Title: ESM1 (Endothelial cell-specific molecule 1) in Homo sapiens [Q9NQ30]

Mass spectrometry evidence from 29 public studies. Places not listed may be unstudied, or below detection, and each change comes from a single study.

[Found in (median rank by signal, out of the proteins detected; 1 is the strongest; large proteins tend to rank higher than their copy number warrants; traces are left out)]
• DKFZ-BT40 cells — no. 1300 of 5600 (1 study)
• blood outgrowth endothelial cells — no. 2600 of 8300 (1 study)
• iPSC-derived endothelial cells — no. 2400 of 6700 (1 study)
• BT40 cells — no. 2300 of 4600 (1 study)
• iPSC-derived cardioids — no. 2700 of 4600 (1 study)
• foreskin fibroblasts — no. 2900 of 4800 (1 study)
• coronary artery endothelial cells — no. 2900 of 4800 (2 studies, 2400 to 3300)
• endothelial cells — no. 3000 of 4300 (1 study)
• dermal lymphatic endothelial cells — no. 3200 of 4600 (1 study)
• HUVEC — no. 3800 of 6500 (3 studies, 2400 to 5700)
• brain microvascular endothelial cells — no. 3600 of 5300 (1 study)
• cardiac endothelial cells — no. 4600 of 8400 (1 study)
• umbilical vein endothelial cells — no. 4200 of 6500 (1 study)
• aortic endothelial cells — no. 5300 of 8600 (1 study)
• HT-1080 cells — no. 5600 of 8900 (1 study)
• liver endothelial cells — no. 5500 of 8400 (1 study)
• endothelial colony forming cells — no. 5500 of 8300 (1 study)
• brain endothelial cells — no. 5700 of 8500 (1 study)
• kidney endothelial cells — no. 5700 of 8500 (1 study)

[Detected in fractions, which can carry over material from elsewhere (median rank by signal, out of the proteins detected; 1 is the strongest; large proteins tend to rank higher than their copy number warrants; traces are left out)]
• fibroblasts, culture medium — no. 150 of 1300 (1 study)
• HS-5 cells, culture medium — no. 260 of 1900 (1 study)
• hTERT-RPE1 cells, culture medium — no. 140 of 540 (1 study)
• HUVEC, culture medium — no. 560 of 3100 (1 study)
• SW480 cells, culture medium — no. 1300 of 5100 (1 study)

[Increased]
• 1% O2 vs 20% O2 for 7 days [primary human coronary artery endothelial cells cultured for 7 days]: 2.2× (n=5)
• Torin plus ATR inhibitor vs Torin alone [cultured human cells (FamC set)]: 1.9× (n=4)
• NCGC-6782 (1 µM, 24 h) vs DMSO [human HT-1080 cells]: 20× (n=4)
• iPSC-derived endothelial cells (day 21) vs undifferentiated iPSCs [human iPSC-derived endothelial cells vs human induced pluripotent stem cells]: quantified only in iEC (n=3)
• erdafitinib-resistant vs parental [human JMSU1 bladder cancer cells]: 38× (n=3)
• TNF (24 h) vs untreated [cultured human lung microvascular endothelial cells]: 2.1× (n=3)
• 1 mM glyoxal (48 h) vs untreated [primary human umbilical vein endothelial cells (HUVEC)]: 2× (n=4)

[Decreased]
• L37AY40A mutant anastellin (30 µM, 24 h) vs untreated [conditioned basal media from primary human coronary artery smooth muscle cells]: quantified only in control (n=3)
• 5 µM clomiphene citrate (24 h) vs untreated [secretome of human fallopian tube secretory epithelial cells expanded in culture from tubal tissue]: 1.9× (n=3)
• elesclomol with CuCl2 vs vehicle (DMSO) [human HT-1080 fibrosarcoma cells]: 1.4× (n=3)
• RSL3 vs vehicle (DMSO) [human HT-1080 fibrosarcoma cells]: 1.8× (n=3)
• GPX1 shRNA knockdown vs non-targeting control shRNA [human T-5H-FC#1 myxoid liposarcoma model cells transduced with lentiviral shRNA, grown as adherent monolayer cultures]: 2.5× (n=3)

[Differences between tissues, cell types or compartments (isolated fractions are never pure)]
• HUVECs vs iPSCs [Homo sapiens]: quantified only in HUVEC (n=3)